Title: Rattus norvegicus Dynein axonemal heavy chain 7 (Dnah7)

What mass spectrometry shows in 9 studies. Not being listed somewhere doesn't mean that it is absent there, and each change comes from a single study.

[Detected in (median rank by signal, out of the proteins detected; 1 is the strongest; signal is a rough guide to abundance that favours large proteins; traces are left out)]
- spermatids  rank 400 of 4200 (1 study)
- spermatocytes  rank 490 of 4300 (1 study)
- atrial cardiomyocytes  rank 1300 of 4400 (1 study)
- testis  rank 1400 of 2900 (3 studies, 660 to 2300)
- cerebral cortex  rank 1900 of 3900 (1 study)
- kidney  rank 1900 of 4000 (4 studies, 1000 to 5000)
- lung  rank 1600 of 2700 (1 study)
- brain  rank 3000 of 5500 (2 studies, 1100 to 4900)

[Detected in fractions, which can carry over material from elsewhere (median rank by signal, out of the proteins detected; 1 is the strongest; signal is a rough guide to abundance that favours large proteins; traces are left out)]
- kidney, mitochondria  rank 170 of 810 (1 study)
- spermatids, manchette  rank 400 of 1700 (1 study)

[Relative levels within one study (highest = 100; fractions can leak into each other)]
- kidney 100, testis 73

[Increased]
- MCAO with 14 days reperfusion vs sham, in right cerebral cortex of adult rats: 1.5x (n=4)